**Plasmodium berghei PBANKA_1010000, Mitochondrial acidic protein MAM33, putative**

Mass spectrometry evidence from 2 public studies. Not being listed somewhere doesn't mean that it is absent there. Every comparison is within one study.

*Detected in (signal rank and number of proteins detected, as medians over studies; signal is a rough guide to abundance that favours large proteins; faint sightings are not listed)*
zygotes | #400 of 1200 (1 study)
schizonts | #700 of 1800 (1 study)

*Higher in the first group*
saponin-treated schizonts purified from infected mice, Plasmodium berghei ANKA; gexp15 knockout vs parental wild type: 1.7-fold (n=4)